Rattus norvegicus Synpr (Synaptoporin)

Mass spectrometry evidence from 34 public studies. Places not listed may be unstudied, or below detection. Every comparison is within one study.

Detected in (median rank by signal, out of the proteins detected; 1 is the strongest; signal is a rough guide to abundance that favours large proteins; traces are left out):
- medial prefrontal cortex [no. 410 of 4500 (1 study)]
- cerebral cortex [no. 480 of 3900 (1 study)]
- medial amygdala [no. 660 of 4500 (1 study)]
- lateral septum [no. 720 of 3800 (1 study)]
- frontal cortex [no. 900 of 5800 (2 studies, 460 to 1300)]
- neocortex [no. 990 of 3300 (1 study)]
- hippocampus [no. 1200 of 4200 (10 studies, middle half 920 to 1600)]
- brain [no. 1100 of 2800 (7 studies, 780 to 2100)]
- spinal cord [no. 2000 of 5700 (4 studies, 1600 to 4600)]
- nucleus accumbens [no. 2200 of 5900 (2 studies, 960 to 3400)]
- neurointermediate lobe of pituitary [no. 3000 of 7400 (2 studies, 2300 to 3700)]

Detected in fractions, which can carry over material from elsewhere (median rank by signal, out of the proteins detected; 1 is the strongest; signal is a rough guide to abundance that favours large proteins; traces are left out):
- brain, synaptic vesicles [no. 50 of 2300 (2 studies, 35 to 65)]
- hippocampus, synaptosomes [no. 480 of 2100 (1 study)]
- striatum, membranes [no. 690 of 2400 (1 study)]
- hippocampus, synaptoneurosomes [no. 880 of 3800 (1 study)]
- frontal cortex, synaptosomes [no. 1200 of 6700 (1 study)]

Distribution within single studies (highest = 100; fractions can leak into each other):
- brain 100

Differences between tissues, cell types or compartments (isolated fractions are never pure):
- Rattus norvegicus brain; synaptic vesicle fraction vs synaptosome fraction: 15x higher (n=3)
- Rattus norvegicus; liver vs brain: quantified only in brain (n=8, technical repeats)